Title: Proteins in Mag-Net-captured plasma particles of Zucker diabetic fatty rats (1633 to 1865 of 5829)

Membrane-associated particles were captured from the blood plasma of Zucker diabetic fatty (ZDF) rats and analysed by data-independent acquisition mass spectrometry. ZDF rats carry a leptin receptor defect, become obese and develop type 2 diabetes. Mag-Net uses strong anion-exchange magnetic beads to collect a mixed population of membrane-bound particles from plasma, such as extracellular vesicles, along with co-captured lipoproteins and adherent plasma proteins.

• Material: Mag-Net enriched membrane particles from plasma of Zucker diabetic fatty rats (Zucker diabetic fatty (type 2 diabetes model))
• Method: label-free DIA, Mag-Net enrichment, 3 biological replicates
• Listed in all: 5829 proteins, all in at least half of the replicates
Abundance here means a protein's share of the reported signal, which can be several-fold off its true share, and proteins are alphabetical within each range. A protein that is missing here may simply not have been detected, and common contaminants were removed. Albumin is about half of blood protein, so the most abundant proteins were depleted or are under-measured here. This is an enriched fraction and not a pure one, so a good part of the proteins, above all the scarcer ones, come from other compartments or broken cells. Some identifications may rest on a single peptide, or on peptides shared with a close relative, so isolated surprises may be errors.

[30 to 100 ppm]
Abca7 (ATP-binding cassette sub-family A member 7) [Q7TNJ2]: usual location: cell membrane and Golgi; Acot2 (Acyl-coenzyme A thioesterase 2, mitochondrial) [O55171]: usual location: mitochondrion; Afdn (Afadin) [O35889]: usual location: cell junction and adherens junction; Ak3 (GTP:AMP phosphotransferase AK3, mitochondrial) [P29411]: usual location: mitochondrion; Ankrd13a (Ankyrin repeat domain 13a) [A0A8I5ZL63]; Ankrd28 (Ankyrin repeat domain 28) [A0A8I5ZRD0]; Anxa3 (Annexin A3) [P14669]; Ap2a2 (AP-2 complex subunit alpha-2) [P18484]: usual location: cell membrane and membrane; Apod (Apolipoprotein D) [P23593]: usual location: secreted; Apool (MICOS complex subunit) [A0A8J8YNE4]; App (Amyloid-beta precursor protein) [P08592]: usual location: cell membrane and membrane.
Araf (Serine/threonine-protein kinase A-Raf) [P14056]; Arfgap1 (ADP-ribosylation factor GTPase-activating protein 1) [Q62848]: usual location: cytoplasm and Golgi; Arhgef1 (Rho guanine nucleotide exchange factor 1) [Q9Z1I6]: usual location: cytoplasm and membrane; Arpin (Arpin) [D4A1B2]; Asap2 (ArfGAP with SH3 domain, ankyrin repeat and PH domain 2) [A0A8I5ZRL8]; Ascc2 (Activating signal cointegrator 1 complex subunit 2) [A0A8I6ANY1]; Atp5mc1/Atp5mc2/Atp5mc3 (ATP synthase F(0) complex subunit C1, mitochondrial) [Q06645]: usual location: mitochondrion; Atp6v0d1 (ATPase H+ transporting V0 subunit D1) [F7FFW7]; Atp6v1b2 (V-type proton ATPase subunit B, brain isoform) [P62815]: usual location: apical cell membrane and melanosome; Birc6 (Baculoviral IAP repeat-containing 6) [A0A0G2JZ53]; Bpifa2 (BPI fold-containing family A member 2) [Q63471]: usual location: secreted.
Brcc3 (Lys-63-specific deubiquitinase BRCC36) [B2RYM5]: usual location: nucleus and cytoplasm; Bsdc1 (BSD domain containing 1) [A0A8I6AS17]; C1qbp (Complement component 1 Q subcomponent-binding protein, mitochondrial) [O35796]: usual location: mitochondrion and nucleus; Ca2 (Carbonic anhydrase 2) [P27139]: usual location: cytoplasm and cell membrane; Caprin1 (Caprin-1) [Q5M9G3]: usual location: cytoplasm and cytoplasmic ribonucleoprotein granule; Cep170 (Centrosomal protein 170) [D3ZET9]; Cers2 (Ceramide synthase 2) [G3V8V4]; Cib1 (Calcium and integrin-binding protein 1) [Q9R010]: usual location: membrane and cell membrane; Clasp2 (CLIP-associating protein 2) [Q99JD4]: usual location: cytoplasm and cytoskeleton; Cmtm6 (CKLF-like MARVEL transmembrane domain containing 6) [Q7TNZ9]; Cnpy2 (Canopy FGF signaling regulator 2) [A0JN30].
Cog7 (Conserved oligomeric Golgi complex subunit 7) [Q3T1G7]: usual location: Golgi; Cops5 (COP9 signalosome subunit 5) [F7EUU4]; Cpb2 (Carboxypeptidase B2) [Q9EQV9]: usual location: secreted; Ctsa (Carboxypeptidase) [A0A8I6ARV9]; Ctsd (Cathepsin D) [P24268]: usual location: lysosome and melanosome; Cyb5b (Cytochrome b5 type B) [P04166]: usual location: mitochondrion; Dag1 (Dystroglycan 1) [F1M8K0]; Dchs1 (Protocadherin-16) [D4ACX8]: usual location: cell membrane; Ddhd2 (DDHD domain containing 2) [A0A8I6AUM0]; Degs1 (Sphingolipid delta(4)-desaturase DES1) [Q5XIF5]: usual location: mitochondrion and endoplasmic reticulum; Dera (deoxyribose-phosphate aldolase) [F1M1H0].
Dnm3 (Dynamin-3) [Q08877]: usual location: cytoplasm and cytoskeleton; Dnpep (Aspartyl aminopeptidase) [A0A8I6A8L3]; Dpp3 (Dipeptidyl peptidase 3) [O55096]: usual location: cytoplasm; Dpysl2 (Dihydropyrimidinase-related protein 2) [P47942]: usual location: cytoplasm and cytosol; Dsc2 (Desmocollin 2) [D3ZJR7]; Ech1 (Delta(3,5)-Delta(2,4)-dienoyl-CoA isomerase, mitochondrial) [Q62651]: usual location: mitochondrion and peroxisome; Efemp1 (EGF-containing fibulin-like extracellular matrix protein 1) [O35568]: usual location: secreted and extracellular space; Elmo1 (Engulfment and cell motility 1) [D3ZY46]; Elovl5 (Very long chain fatty acid elongase 5) [Q920L7]: usual location: endoplasmic reticulum and cell projection; Emc1 (ER membrane protein complex subunit 1) [A0A8I5ZYA8]; Emd (Emerin) [Q63190]: usual location: nucleus.
Eml3 (EMAP like 3) [D4A4R1]; Enpep (Glutamyl aminopeptidase) [P50123]: usual location: cell membrane; ENSRNOG00000064245 (Ig-like domain-containing protein) [A0A8I6AD89]; ENSRNOG00000065406 (Ig-like domain-containing protein) [A0A8I6GL55]; ENSRNOG00000067007 (UBC core domain-containing protein) [A0A8I6A3Q1]; ENSRNOG00000068865 (Ig-like domain-containing protein) [A0A8I6ANU1]; ENSRNOG00000069088 (Ig-like domain-containing protein) [A0A8I6ACW2]; ENSRNOG00000069405 (Ig-like domain-containing protein) [A0A8I6GDH0]; ENSRNOG00000069898 (Ig-like domain-containing protein) [A0A8I6G5H1]; Erap1 (Endoplasmic reticulum aminopeptidase 1) [Q9JJ22]: usual location: endoplasmic reticulum; Ermp1 (Endoplasmic reticulum metallopeptidase 1) [Q6UPR8]: usual location: endoplasmic reticulum.
Esam (Endothelial cell-selective adhesion molecule) [Q6AYD4]: usual location: cell junction and adherens junction; Exoc1 (Exocyst complex component 1) [A0A0G2K2V5]; Fam162a (Protein FAM162A) [Q4QQV3]: usual location: mitochondrion; Fkbp2 (peptidylprolyl isomerase) [A0A8I6GH88]; Gars1 (Glycine--tRNA ligase) [Q5I0G4]: usual location: cytoplasm and mitochondrion; Gba2 (Non-lysosomal glucosylceramidase) [Q5M868]: usual location: endoplasmic reticulum and Golgi; Gca (Grancalcin) [D3ZYI0]; Gde1 (Glycerophosphodiester phosphodiesterase 1) [Q9JL55]: usual location: cell membrane and cytoplasmic vesicle membrane; Gla (Alpha-galactosidase) [D3ZJF9]; Gmfg (Glia maturation factor gamma) [Q80T18]; Gorasp2 (Golgi reassembly-stacking protein 2) [Q9R064]: usual location: Golgi and endoplasmic reticulum.
Got1 (Aspartate aminotransferase, cytoplasmic) [P13221]: usual location: cytoplasm; Grk6 (G protein-coupled receptor kinase 6) [P97711]: usual location: membrane; Gsk3b (Glycogen synthase kinase-3 beta) [P18266]: usual location: cytoplasm and nucleus; Gspt2 (G1 to S phase transition 2) [A0A096MJE3]; H2aj/H2ac18/H2ac25 (Histone H2A.J) [A9UMV8]: usual location: nucleus and chromosome; Haus7 (HAUS augmin-like complex, subunit 7) [A0A0G2JYQ1]; Hdac6 (Histone deacetylase 6) [D3ZVD8]; Heatr5a (HEAT repeat containing 5A) [A0A8I6AF96]; Hectd1 (E3 ubiquitin-protein ligase) [D3ZLS5]; Hectd3 (HECT domain E3 ubiquitin protein ligase 3) [F1LVZ9]; Hibadh (3-hydroxyisobutyrate dehydrogenase, mitochondrial) [P29266]: usual location: mitochondrion.
Hook3 (Hook microtubule-tethering protein 3) [A0A8I5ZWS4]; Hps1 (HPS1, biogenesis of lysosomal organelles complex 3 subunit 1) [A0A8I6AEI1]; Htra2 (HtrA serine peptidase 2) [B0BNB9]; Icam2 (Intercellular adhesion molecule 2) [Q6AXM6]; Ier3ip1 (Immediate early response 3-interacting protein 1) [P85007]: usual location: endoplasmic reticulum; Ihh (Hedgehog protein) [F1LP42]; Itpkb (Inositol-trisphosphate 3-kinase B) [P42335]: usual location: cytoplasm and cytoskeleton; Kdr (Vascular endothelial growth factor receptor 2) [O08775]: usual location: cell membrane and cytoplasm; Kif13b (Kinesin family member 13B) [A0A0G2K8Z9]; Ksr1 (non-specific serine/threonine protein kinase) [A0A8I5ZQW6]; Lrrc8d (Volume-regulated anion channel subunit LRRC8D) [Q5U308]: usual location: cell membrane and endoplasmic reticulum.
Ltbp4 (Latent transforming growth factor beta binding protein 4) [D4A917]; Mapkapk3 (MAP kinase-activated protein kinase 3) [Q66H84]: usual location: nucleus and cytoplasm; Mat2a (S-adenosylmethionine synthase isoform type-2) [P18298]; Matk (Megakaryocyte-associated tyrosine-protein kinase) [P41243]: usual location: cytoplasm and membrane; Mff (Mitochondrial fission factor) [Q4KM98]: usual location: mitochondrion and peroxisome; Mfge8 (Lactadherin) [P70490]: usual location: membrane and secreted; Mob1a (MOB kinase activator 1A) [Q3T1J9]; Mogs (Mannosyl-oligosaccharide glucosidase) [O88941]: usual location: endoplasmic reticulum; Mpc1 (Mitochondrial pyruvate carrier 1) [P63031]: usual location: mitochondrion; Mpst (3-mercaptopyruvate sulfurtransferase) [P97532]: usual location: cytoplasm and mitochondrion; Mrpl12 (Mitochondrial ribosomal protein L12) [D3ZXF9].
Mtmr12 (Myotubularin-related protein 12) [Q5FVM6]: usual location: cytoplasm and sarcoplasmic reticulum; Mtmr9 (Myotubularin related protein 9) [Q5XIN4]; Mtpn (Myotrophin) [P62775]: usual location: cytoplasm and nucleus; Mycbp2 (RCR-type E3 ubiquitin transferase) [A0A8I6A4L1]; Naxe (NAD(P)H-hydrate epimerase) [B0BNM1]: usual location: mitochondrion and secreted; Nckap1l (NCK associated protein 1 like) [A0A0G2JUF9]; Neo1 (Neogenin) [P97603]: usual location: cell membrane; Nipsnap2 (Glioblastoma amplified sequence) [Q5RK08]; Nomo1 (Nodal modulator 1) [A0A8I5ZY21]; Nptn (Neuroplastin) [P97546]: usual location: cell membrane and postsynaptic density; Nrp2 (Neuropilin-2) [O35276]: usual location: membrane.
Obi1 (ORC ubiquitin ligase 1) [D3ZAB6]; Oga (Protein O-GlcNAcase) [Q8VIJ5]: usual location: nucleus and cytoplasm; P81828 (Urinary protein 2): usual location: secreted; Pa2g4 (Proliferation-associated protein 2G4) [Q6AYD3]: usual location: cytoplasm and nucleus; Pafah1b1 (Platelet-activating factor acetylhydrolase IB subunit alpha) [P63004]: usual location: cytoplasm and cytoskeleton; Pam (Peptidylglycine alpha-amidating monooxygenase) [P14925]: usual location: cytoplasmic vesicle and secretory vesicle membrane; Pelo (Protein pelota homolog) [Q5XIP1]: usual location: cytoplasm; Pfkl (ATP-dependent 6-phosphofructokinase, liver type) [P30835]: usual location: cytoplasm; Pgam1 (Phosphoglycerate mutase 1) [P25113]; Phkb (Phosphorylase b kinase regulatory subunit) [A0A8J8YFM3]; Plxnb1 (Plexin B1) [D3ZDX5].
Pon3 (Serum paraoxonase/lactonase 3) [Q68FP2]: usual location: secreted and extracellular space; Ppfia1 (PTPRF interacting protein alpha 1) [D3ZZ81]; Ppip5k2 (Inositol hexakisphosphate and diphosphoinositol-pentakisphosphate kinase) [A0A8I5XWD7]; Prkacb (cAMP-dependent protein kinase catalytic subunit beta) [P68182]: usual location: cytoplasm and cell membrane; Prkag1 (5'-AMP-activated protein kinase subunit gamma-1) [P80385]; Prkcd (Protein kinase C delta type) [P09215]: usual location: cytoplasm and nucleus; Prps2 (Ribose-phosphate pyrophosphokinase 2) [P09330]; Prxl2a (Peroxiredoxin-like 2A) [Q6AXX6]: usual location: cytoplasm and secreted; Psmd5 (26S proteasome non-ATPase regulatory subunit 5) [G3V8G2]; Psme2 (Proteasome activator complex subunit 2) [Q63798]; Ptpa (Serine/threonine-protein phosphatase 2A activator) [A0A8I5ZPZ9].
Ptpra (Receptor-type tyrosine-protein phosphatase alpha) [Q03348]: usual location: cell membrane and cell junction; Q6P6G2 (Bombesin receptor-activated protein C6orf89 homolog): usual location: Golgi and cytoplasm; Qars1 (Glutamine--tRNA ligase) [Q66H61]: usual location: cytoplasm and cytosol; Rab38 (Ras-related protein Rab) [Q63483]; Rabep2 (Rab GTPase-binding effector protein 2) [Q62835]: usual location: cytoplasm and early endosome; Rad23a (UV excision repair protein RAD23) [F7FJT3]; Rbx1 (cullin-RING-type E3 NEDD8 transferase) [A0A0G2JUC8]; Rer1 (Protein RER1) [Q498C8]: usual location: Golgi; RGD1563231 (Similar to immunoglobulin kappa-chain VK-1) [M0RCN6]; Rgs10 (Regulator of G-protein signaling 10) [P49806]: usual location: cytoplasm and cytosol; Rpl10a (Large ribosomal subunit protein uL1) [P62907]: usual location: cytoplasm.
Rpl13 (Large ribosomal subunit protein eL13) [P41123]: usual location: cytoplasm; Rpl18a (Large ribosomal subunit protein eL20) [P62718]: usual location: cytoplasm; Rpl19 (Large ribosomal subunit protein eL19) [P84100]: usual location: cytoplasm; Rpl22 (Large ribosomal subunit protein eL22) [P47198]: usual location: cytoplasm; Rpl27 (Large ribosomal subunit protein eL27) [P61354]: usual location: cytoplasm and cytosol; Rpl35a (Large ribosomal subunit protein eL33) [P04646]: usual location: cytoplasm; Rpl4 (Large ribosomal subunit protein uL4) [P50878]: usual location: cytoplasm; Rpl6 (Large ribosomal subunit protein eL6) [P21533]: usual location: cytoplasm and cytosol; Rps18 (Small ribosomal subunit protein uS13) [P62271]: usual location: cytoplasm; Rraga (Ras-related GTP-binding protein A) [Q63486]: usual location: cytoplasm and nucleus; Rtcb (RNA-splicing ligase RtcB homolog) [Q6AYT3]: usual location: nucleus and cytoplasm.
Rwdd1 (RWD domain-containing protein 1) [Q99ND9]; Scyl3 (SCY1 like pseudokinase 3) [D3ZK09]; Sez6 (Seizure related 6 homolog) [F1MA42]; Slc30a1 (Proton-coupled zinc antiporter SLC30A1) [Q62720]: usual location: cell membrane and basolateral cell membrane; Smap1 (Small ArfGAP 1) [A0A8I6AHW7]; Smc1a (Structural maintenance of chromosomes protein 1A) [Q9Z1M9]: usual location: nucleus and chromosome; Smpd2 (Sphingomyelin phosphodiesterase 2) [Q9ET64]: usual location: membrane; Sorbs3 (Sorbin and SH3 domain containing 3) [Q5XIL4]; Srpra (SRP receptor subunit alpha) [F7F875]; Srprb (Signal recognition particle receptor subunit beta) [Q4FZX7]: usual location: endoplasmic reticulum; Svep1 (Sushi, von Willebrand factor type A, EGF and pentraxin domain-containing protein 1) [P0C6B8]: usual location: secreted and nucleus.
Tbca (Tubulin-specific chaperone A) [Q6PEC1]: usual location: cytoplasm and cytoskeleton; Tfg (Trafficking from ER to golgi regulator) [A0A0G2K9K4]; Timm13 (Mitochondrial import inner membrane translocase subunit Tim13) [P62076]: usual location: mitochondrion; Timm8a (Mitochondrial import inner membrane translocase subunit Tim8 A) [Q9WVA1]: usual location: mitochondrion; Tm9sf4 (Transmembrane 9 superfamily member 4) [Q4KLL4]: usual location: membrane and Golgi; Tmc8 (Transmembrane channel-like protein) [A0A8I6ACB7]; Tmcc2 (Transmembrane and coiled-coil domain family 2) [D3ZE26]; Tmco1 (Calcium load-activated calcium channel) [Q5I0H4]: usual location: endoplasmic reticulum and Golgi; Tmed4 (Transmembrane p24 trafficking protein 4) [G3V6N2]; Tmem163 (Transmembrane protein 163) [A9CMA6]: usual location: cytoplasmic vesicle and secretory vesicle; Tmem40 (Transmembrane protein 40) [A0A8I6A5F4].
Tom1l2 (Target of myb1 like 2 membrane trafficking protein) [A0A8I5ZP70]; Trappc8 (Trafficking protein particle complex subunit 8) [F1M9W9]; Trip11 (Thyroid hormone receptor interactor 11) [D4ABD7]; Tst (Thiosulfate sulfurtransferase) [P24329]: usual location: mitochondrion; Uba6 (E1 ubiquitin-activating enzyme) [D4A8H3]; Ube2l3 (Ube2l3 protein) [D3Z8W5]; Ube2m (Ubiquitin-conjugating enzyme E2M) [A0A8I5ZYZ8]; Uxs1 (UDP-glucuronic acid decarboxylase 1) [Q5PQX0]: usual location: Golgi; Vac14 (Protein VAC14 homolog) [Q80W92]: usual location: endosome membrane and microsome membrane; Vps13c (Vacuolar protein sorting 13 homolog C) [A0A8I5ZMR7]; Vps16 (Vacuolar protein sorting-associated protein 16 homolog) [Q642A9].
Vps26a (Vacuolar protein sorting-associated protein 26A) [Q6AY86]: usual location: cytoplasm and endosome membrane; Vps4a (Vacuolar protein sorting-associated protein 4A) [Q793F9]: usual location: late endosome membrane and midbody; Washc5 (WASH complex subunit 5) [A0A8I6AFP0]; Wwp2 (E3 ubiquitin-protein ligase) [B4F767].

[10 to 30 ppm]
Apobr (Apolipoprotein B receptor) [A0A0G2K7M4]; Braf (non-specific serine/threonine protein kinase) [A0A8I6ATH0]; Clec2d11 (C-type lectin domain family 2 member D11) [Q0H8B9]; Cog3 (Conserved oligomeric Golgi complex subunit 3) [Q5XHZ8]; Dsg2 (Desmoglein 2) [F1LYX9]; Gbf1 (Golgi brefeldin A resistant guanine nucleotide exchange factor 1) [F1M8X9]; Gk (Glycerol kinase) [Q63060]; Glg1 (Golgi apparatus protein 1) [Q62638]; Glrx (Glutaredoxin-1) [Q9ESH6]; Kpna3 (Importin subunit alpha) [A0A8I5ZWC6]; Lin7c (Protein lin-7 homolog C) [Q792I0]; Me2 (Malic enzyme) [D3ZJH9]; Mindy2 (Ubiquitin carboxyl-terminal hydrolase) [D3ZWA1]; Mt-nd5 (NADH-ubiquinone oxidoreductase chain 5) [P11661]; Ndufb10 (NADH dehydrogenase [ubiquinone] 1 beta subcomplex subunit 10) [D4A0T0]; Pitpna (Phosphatidylinositol transfer protein alpha isoform) [P16446]; Pitpnc1 (Phosphatidylinositol transfer protein, cytoplasmic 1) [A0A8I6A182]; Pitrm1 (Pitrilysin metalloproteinase 1) [A0A0G2K6D5].
Plod3 (Multifunctional procollagen lysine hydroxylase and glycosyltransferase LH3) [Q5U367]; Pmel (Premelanosome protein) [D3ZED8]; Ppp4c (Serine/threonine-protein phosphatase 4 catalytic subunit) [Q5BJ92]; Sars1 (Serine--tRNA ligase, cytoplasmic) [Q6P799]; Shroom4 (Shroom family member 4) [F1LVL5]; Slc27a4 (Solute carrier family 27 member 4) [G3V7V3]; Tbc1d17 (TBC1 domain family, member 17) [B1H264]; Tram1 (Translocating chain-associated membrane protein 1) [Q5XI41]; Trappc1 (Trafficking protein particle complex subunit 1) [Q2KMM2]; Ufd1 (Ubiquitin recognition factor in ER-associated degradation protein 1) [Q9ES53]; Upf2 (UPF2, regulator of nonsense mediated mRNA decay) [A0A0U1RRY8]; Uqcrh (Cytochrome b-c1 complex subunit 6, mitochondrial) [Q5M9I5]; Vamp5 (Vesicle-associated membrane protein 5) [Q9Z2J5].